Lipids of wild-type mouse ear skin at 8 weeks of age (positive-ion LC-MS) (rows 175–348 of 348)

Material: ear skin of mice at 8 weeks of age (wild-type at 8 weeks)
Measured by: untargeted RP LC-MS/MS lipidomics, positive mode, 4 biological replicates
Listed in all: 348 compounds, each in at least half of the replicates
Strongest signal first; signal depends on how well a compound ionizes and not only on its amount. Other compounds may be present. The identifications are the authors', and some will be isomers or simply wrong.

compound	detected_in
PC 20:0_18:1	4/4
TG 16:1_16:4_18:2	4/4
CE 22:0	4/4
PE P-16:0/22:4	4/4
TG 45:3	4/4
TG 44:4	4/4
DG 34:3	4/4
CE 19:0	4/4
TG 17:1_18:2_22:6	4/4
PC P-34:1	4/4
TG 18:1_18:1_22:5	4/4
LPC 22:0	4/4
TG 46:5	4/4
SM 34:2;O2	4/4
PC 18:0_22:5	4/4
PE 38:3	4/4
PC 20:2_20:4	4/4
PE 18:1_20:1	4/4
PC 25:0_18:1	4/4
PE 16:0_20:4	4/4
PC 15:0_16:1	4/4
PE 18:2_18:2	4/4
PC P-18:0	4/4
TG 17:1_18:1_20:4	4/4
SM 14:0;O2/20:0	4/4
TG 18:1_18:1_22:4	4/4
SM 35:1;O2	4/4
TG 18:0_18:1_22:1	4/4
SM 32:1;O2	4/4
PC 38:4	4/4
SM 40:2;O2	4/4
TG 47:4	4/4
TG 18:1_18:1_19:0	4/4
DG 36:1	4/4
CAR 18:0	4/4
SM 43:1;O2	4/4
PC 23:0_18:2	4/4
CAR 18:2	4/4
PE 16:1_18:2	4/4
PE P-18:0/22:5	4/4
CE 18:2	4/4
PC 34:4	4/4
SM 39:1;O2	4/4
LPC 23:0	4/4
LPC 25:0	4/4
LPC 18:2	4/4
TG 16:0_18:1_19:0	4/4
SM 44:1;O2	4/4
PC P-32:0	4/4
PC 39:6	4/4
PC 33:0	4/4
TG 45:1	4/4
PG 16:0_18:1	4/4
DG 30:1	4/4
PC 44:2	4/4
TG 18:1_20:1_22:1	4/4
PE 18:0_22:5	4/4
PC 19:1_18:2	4/4
PE 38:7	4/4
PE 16:1_16:1	4/4
PC 19:0_18:2	4/4
PC 22:1_18:2	4/4
PC 24:1_18:2	4/4
LPC 26:0	4/4
PE 18:0_22:4	4/4
PC P-16:0/22:5	4/4
PC 17:0_20:4	4/4
TG 16:1_22:6_22:6	4/4
TG 18:2_20:1_22:1	4/4
DG 48:0	4/4
PC 26:0_18:1	4/4
TG 18:2_20:1_22:5	4/4
PE 24:0_20:4	4/4
PC 18:1_22:1	4/4
DG 30:2	4/4
CAR 16:1	4/4
PC 37:6	4/4
DG 42:1	4/4
PE P-20:0/20:4	4/4
PE P-17:0/20:4	4/4
TG 18:1_18:2_21:1	4/4
TG 18:1_19:1_20:1	4/4
CAR 20:1	4/4
TG 18:2_20:2_22:1	4/4
TG 18:1_20:5_22:6	4/4
SM 41:3;O2	4/4
PC 18:0_22:4	4/4
PE P-18:0/22:4	4/4
TG 16:0_18:1_22:0	4/4
TG 16:1_20:5_22:6	4/4
SM 44:2;O2	4/4
PE 24:0_18:1	4/4
PC P-36:2	4/4
PE 16:0_16:1	4/4
SM 36:0;O2	4/4
PC 14:0_14:0	4/4
PE 17:1_18:2	4/4
PE 17:0_18:1	4/4
TG 18:2_20:3_22:6	4/4
TG 18:1_20:1_22:5	4/4
PE 16:1_20:4	4/4
PC 39:2	4/4
CE 20:4	4/4
PC 36:0	4/4
CE 16:1	3/4
PE P-15:0/20:4	4/4
PC P-16:0	4/4
CAR 20:2	4/4
PE P-18:0/20:3	4/4
SM 14:0;O2/26:0	4/4
PE 18:1_22:1	4/4
BMP 22:6_22:6	4/4
PC 44:12	4/4
TG 18:1_22:6_22:6	4/4
PC 41:6	4/4
TG 18:2_20:3_22:1	4/4
PC P-38:3	4/4
TG 16:0_22:6_22:6	4/4
PE 39:6	4/4
CE 17:1	4/4
PC 32:3	4/4
CAR 20:4	4/4
PC P-36:0	4/4
DG 33:1	4/4
TG 18:2_22:6_22:6	4/4
DG 42:2	4/4
LPC 20:0	4/4
PG 16:0_18:2	4/4
LPC 24:1	4/4
SM 43:2;O2	4/4
CE 18:0	4/4
BMP 18:1_18:2	4/4
PC P-36:1	4/4
BMP 18:1_22:6	4/4
PE 38:1	4/4
PE P-20:0/22:6	4/4
SM 38:0;O2	4/4
DG 36:5	4/4
PC 29:0	4/4
PE 15:0_18:1	4/4
PG 18:0_18:1	4/4
PC P-36:5	4/4
PC P-40:4	4/4
PC P-20:0	4/4
PE 18:0_20:3	4/4
BMP 18:2_22:6	4/4
PE 16:0_18:0	4/4
PC 18:2_24:2	4/4
CAR 22:6	4/4
DG 46:0	4/4
DG 42:0	4/4
DG 35:3	4/4
PE P-17:0/18:1	4/4
LPC 22:6	4/4
PC 30:2	4/4
PE 40:1	4/4
PE 40:3	4/4
CAR 22:5	4/4
LPC 26:1	4/4
PC P-22:0	4/4
BMP 22:5_22:6	4/4
BMP 20:4_22:6	4/4
CE 22:6	3/4
SM 32:2;O2	4/4
PC P-42:4	4/4
PC P-38:2	4/4
PE 16:0_16:0	4/4
PC P-38:0	3/4
CE 18:3	4/4
CE 22:4	4/4
CAR 22:0	4/4
BMP 20:3_22:6	4/4
BMP 20:5_22:6	4/4
LPC 24:2	4/4